# PSMC4 – AAA domain-containing protein in Cavia porcellus

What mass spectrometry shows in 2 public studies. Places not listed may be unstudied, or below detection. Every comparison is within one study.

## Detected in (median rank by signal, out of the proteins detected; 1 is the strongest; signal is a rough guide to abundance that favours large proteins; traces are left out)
choroid [#1000 of 6700 (1 study)]
sclera [#1200 of 6100 (1 study)]
retina [#1700 of 6600 (1 study)]
cochlea [#770 of 1300 (1 study)]